Title: Sus scrofa Receptor expression-enhancing protein (REEP1)

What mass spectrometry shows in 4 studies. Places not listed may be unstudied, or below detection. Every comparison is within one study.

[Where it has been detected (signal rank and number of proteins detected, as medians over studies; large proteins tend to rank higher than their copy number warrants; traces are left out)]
- skeletal muscle; #500 of 780 (1 study)
- pituitary gland; #2700 of 6400 (1 study)
- caudate nucleus; #3000 of 5100 (1 study)

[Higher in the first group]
- 6 months vs 0 months old, large-body Lijiang pigs [longissimus dorsi muscle of large-body Lijiang pigs]: 2.1-fold (n=3)